Emc6 – ER membrane protein complex subunit 6, Mus musculus [Q9CQW0]

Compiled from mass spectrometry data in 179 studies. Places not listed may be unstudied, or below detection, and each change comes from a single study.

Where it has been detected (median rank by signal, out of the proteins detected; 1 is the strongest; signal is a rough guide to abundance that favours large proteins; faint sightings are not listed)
  intestinal epithelial cells [#1000 of 7300 (1 study)]
  adipose tissue [#1200 of 6500 (1 study)]
  MEF cells [#1200 of 5100 (1 study)]
  hepatoma cells [#1600 of 8600 (1 study)]
  gonadal white adipocytes [#1500 of 7600 (1 study)]
  C2C12 myotubes [#1300 of 5300 (2 studies, 900 to 1700)]
  hepatocytes [#1300 of 4200 (2 studies, 820 to 1800)]
  splenic red pulp macrophages [#1600 of 6400 (1 study)]
  small intestine epithelium [#1400 of 4900 (1 study)]
  small intestine [#1700 of 6900 (1 study)]
  C2C12 cells [#1600 of 6100 (2 studies, 860 to 2400)]
  cultured microglia [#1800 of 7000 (1 study)]
  oocytes [#1500 of 4700 (2 studies, 1100 to 1800)]
  RAW264.7 cells [#1700 of 5700 (2 studies, 1500 to 2000)]
  J774A.1 cells [#1700 of 5900 (1 study)]
  pancreas [#2000 of 7400 (2 studies, 1600 to 2300)]
  colon [#2200 of 9400 (2 studies, 1800 to 2700)]
  pancreatic cancer organoids [#1700 of 5100 (1 study)]
  ovary [#2100 of 7900 (1 study)]
  immortalized bone marrow-derived macrophages [#1900 of 6300 (1 study)]
  kidney glomerulus [#2200 of 8800 (1 study)]
  skeletal muscle [#1700 of 4200 (4 studies, 160 to 2000)]
  left ventricle [#1900 of 5000 (2 studies, 1800 to 2000)]
  peritoneal macrophages [#2300 of 6800 (1 study)]
  soleus muscle [#2000 of 5100 (2 studies, 1800 to 2100)]
  blood myeloid cells [#2200 of 6000 (1 study)]
  tibialis anterior muscle [#1500 of 2800 (1 study)]
  microglia [#2400 of 7000 (5 studies, 1100 to 4000)]
  GT1-7 cells [#1900 of 4200 (1 study)]
  dentate gyrus [#2000 of 4700 (1 study)]
  brown adipose tissue [#2300 of 6000 (5 studies, 1600 to 3500)]
  cerebellum [#2400 of 6500 (2 studies, 1700 to 3100)]
  primary hepatocytes [#2100 of 4900 (2 studies, 1400 to 2800)]
  pancreatic islets [#2800 of 8500 (2 studies, 2200 to 3500)]
  spinal cord stem cell cultures [#2700 of 7700 (1 study)]
  hematopoietic progenitor cells [#2600 of 6600 (1 study)]
  liver [#2400 of 5900 (28 studies, middle half 2000 to 3200)]
  stomach [#2900 of 8000 (2 studies, 2400 to 3300)]
  cortical neurons [#2600 of 6500 (2 studies, 1600 to 3600)]
  kidney [#2700 of 6300 (12 studies, middle half 2400 to 3300)]
  embryonic fibroblasts [#2800 of 6800 (13 studies, middle half 1800 to 3500)]
  retina [#2900 of 6900 (2 studies, 2100 to 3600)]
  embryonic cerebral cortex [#2700 of 6200 (2 studies, 2000 to 3400)]
  cerebral cortex [#3000 of 7200 (3 studies, 1700 to 5200)]
  MII oocytes [#2600 of 5200 (2 studies, 2100 to 3000)]
  bone marrow-derived macrophages [#2900 of 6300 (4 studies, 2400 to 3600)]
  subcutaneous white adipose tissue [#3000 of 6900 (2 studies, 2800 to 3300)]
  late 1-cell embryo [#2700 of 5200 (2 studies, 2300 to 3000)]
  gastrocnemius muscle [#2200 of 3500 (2 studies, 1100 to 3300)]
  naive CD4+ T cells [#2500 of 4500 (1 study)]
  tenocytes [#2900 of 6200 (1 study)]
  small cell lung cancer cells [#2800 of 5700 (1 study)]
  thymus [#3300 of 7900 (2 studies, 2600 to 4100)]
  alveolar type 2 cells [#2300 of 3700 (1 study)]
  MIN6 cells [#3400 of 8300 (1 study)]
  lung [#3500 of 8400 (5 studies, 2900 to 4200)]
  spleen [#3400 of 8200 (4 studies, 2800 to 4100)]
  testis [#3500 of 8400 (3 studies, 2600 to 6000)]
  primary myoblasts [#2900 of 6000 (1 study)]
  brain [#3200 of 7100 (8 studies, middle half 2200 to 3500)]
  primary neurons [#3700 of 9200 (1 study)]
  cancer-associated fibroblasts [#2800 of 5500 (1 study)]
  hypothalamus [#3200 of 6700 (4 studies, 1500 to 3500)]
  cortical cultures (Mus musculus with Human alphaherpesvirus 1) [#2500 of 4100 (1 study)]
  activated CD4+ T cells [#2700 of 4600 (2 studies, 2500 to 2900)]
  astrocytes [#3300 of 6800 (2 studies, 3200 to 3400)]
  heart [#2900 of 5200 (6 studies, 1600 to 3000)]
  lung tumor [#3000 of 5500 (1 study)]
  thoracic aorta [#3500 of 7900 (1 study)]
  Paneth cells [#2700 of 4600 (1 study)]
  γδT17 cells [#3100 of 6100 (1 study)]
  BV-2 cells [#3400 of 7100 (2 studies, 3100 to 3600)]
  CD4+ T cells [#3600 of 7500 (2 studies, 3400 to 3700)]
  gastric epithelial cells [#2700 of 4400 (1 study)]
  sperm [#2800 of 4600 (2 studies, 2400 to 3300)]
  full-grown oocytes [#2700 of 4200 (1 study)]
  subcutaneous adipose tissue [#4000 of 8700 (1 study)]
  CD8+ T cells [#3600 of 7100 (6 studies, 2100 to 4800)]
  cortical cultures [#2800 of 4200 (1 study)]
  gastruloids [#2900 of 4400 (1 study)]
  hippocampus [#3700 of 6800 (7 studies, 2000 to 4800)]
  visceral adipose tissue [#4200 of 8700 (1 study)]
  MH22a cells [#3700 of 6300 (1 study)]
  proximal colon [#3600 of 5900 (1 study)]
  ileum [#3700 of 6100 (1 study)]
  distal colon [#3600 of 6000 (1 study)]
  Th2 cells [#4000 of 7200 (1 study)]
  IMG microglial cells [#4300 of 7700 (2 studies, 4100 to 4500)]
  spinal cord macrophages [#4500 of 8400 (1 study)]
  mini-oocytes [#4000 of 6000 (1 study)]
  brain endothelial cells [#4400 of 7200 (1 study)]
  cytotoxic T cells [#4300 of 6800 (3 studies, 4300 to 4600)]
  dorsal root ganglion [#5000 of 8800 (2 studies, 4300 to 5800)]
  Hepa 1-6 cells [#4700 of 7800 (1 study)]
  cortex [#4400 of 6700 (1 study)]
  anterior presomitic mesoderm [#5100 of 7800 (1 study)]
  somites [#5200 of 7800 (1 study)]
  hippocampal graft (Homo sapiens with Mus musculus) [#5100 of 7600 (1 study)]
  posterior presomitic mesoderm [#5400 of 7800 (1 study)]

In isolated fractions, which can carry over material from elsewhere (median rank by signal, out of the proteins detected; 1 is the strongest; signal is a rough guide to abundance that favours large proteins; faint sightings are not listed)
  brain, extracellular vesicles [#1000 of 3700 (1 study)]
  bone marrow, membranes [#1800 of 8500 (1 study)]
  C2C12 cells, nucleus [#1600 of 5800 (1 study)]
  small intestinal epithelial cells, membranes [#1700 of 6400 (1 study)]

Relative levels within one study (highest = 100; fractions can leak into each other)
  blastocyst 100, late 2-cell embryo 51, late 1-cell embryo 47, morula 33, down to MII oocytes 23
  cultured microglia 100, microglia 47, BV-2 cells 28
  fractions of neural stem cells: nucleus 100, whole 67, cytosol 17
  fractions of 4T1 cells: blebbisomes 100, 2800 g pellet 69, motile vesicles 67, large extracellular vesicles 21, down to small extracellular vesicles 2

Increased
  primary B cells from mouse lymph nodes; activated vs naive: 2.2-fold (n=3)
  B cells purified from lymph nodes of adult C57BL/6 mice; anti-CD40 + IL-4 (40 h) vs naive: 1.9-fold (n=3)
  B cells purified from lymph nodes of adult C57BL/6 mice; anti-IgM (40 h) vs naive: 1.8-fold (n=3)
  B cells purified from lymph nodes of adult C57BL/6 mice; anti-IgM + anti-CD40 (40 h) vs naive: 1.7-fold (n=3)
  B cells purified from lymph nodes of adult C57BL/6 mice; anti-IgM + anti-CD40 + IL-4 (40 h) vs naive: 2-fold (n=3)
  B cells purified from lymph nodes of adult C57BL/6 mice; anti-IgM + IL-4 (40 h) vs naive: 2.2-fold (n=3)
  membrane fraction of bone marrow cells from INR leukemic mice co-cultured with bone marrow endothelial cells; Compound 27 Elovl1 inhibitor (7 days) vs vehicle: 1.9-fold (n=3)
  primary CD4+ T cells from mice transduced with an empty vector; CD3/CD28 activation for 24 h vs non-stimulated, empty vector: 1.7-fold (n=4)
  primary CD4+ T cells from mice transduced with an empty vector; CD3/CD28 activation for 48 h vs non-stimulated, empty vector: 1.9-fold (n=4)
  cultured mouse cells with mutant ZNG1 vs cultured mouse cells with wild-type ZNG1; ZNG1 mutant vs wild type, both with Beng50: 2.2-fold (n=4)
  mouse embryonic fibroblasts and early iPSC colonies during reprogramming with Yamanaka factors; CYLD-deficient vs wild-type, day 3 of reprogramming: 1.8-fold (n=3)
  cultured early preimplantation embryos of mice; MG132 (9 h) vs untreated (9 h): 2.8-fold (n=2)
  mouse embryonic stem cell-derived gastruloids; 72 h vs 0 h: 2.1-fold (n=3)
  mouse embryonic stem cell-derived gastruloids; 120 h vs 0 h: 2.3-fold (n=3)
  mouse NIH-3T3 fibroblasts; valinomycin vs vehicle: 3.7-fold (n=3)
  oocytes isolated from mouse ovaries; postnatal day 15 vs day 10: 3.9-fold (n=6)
  sorted male germ cells from mouse testis; zygotene vs leptotene spermatocytes: 1.8-fold (n=3)
  subcutaneous white adipose tissue of male C57BL/6J mice; cold (5 °C) vs thermoneutral (30 °C), 3 weeks: 1.7-fold (n=5)

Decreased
  cultured mouse cells with wild-type ZNG1; Beng50 vs untreated, wild-type cells: 1.6-fold (n=4)
  mouse embryonic fibroblasts and early iPSC colonies during reprogramming with Yamanaka factors; day 3 vs day 0 of reprogramming, CYLD-deficient: 1.5-fold (n=3)
  mouse embryonic fibroblasts; 1.5 mM IMT (48 h) vs untreated control: 1.9-fold (n=4)
  immortalized adult-derived mouse microglial (IMG) cells; LPS (24 h) vs untreated, in wild type cells: 1.5-fold (n=3)
  liver of mice; high-fat diet vs normal chow diet: 1.6-fold (n=8)
  oocyte-like cells (mini-oocytes) induced in culture from mouse embryonic stem cells vs fully grown oocytes collected from ovaries of mice; 4F mini-oocytes (day 21) vs in vivo fully grown oocytes: 2.1-fold (n=3)
  oocytes isolated from mouse ovaries; postnatal day 10 vs day 5: 4.2-fold (n=6)

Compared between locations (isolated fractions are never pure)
  extracellular vesicles from mouse 4T1 breast cancer cells; MoVes vs small EVs: 48-fold higher (n=3)
  extracellular vesicles from mouse 4T1 breast cancer cells; MoVes vs large EVs: 2.8-fold higher (n=3)
  Mus musculus nuclear extract; kidney vs liver, ZT7: 1.9-fold lower (n=3)
  Mus musculus nuclear extract; lung vs liver, ZT7: 1.7-fold lower (n=3)
  mouse neural stem cells; nucleus vs cytosol: 5.9-fold higher (n=4)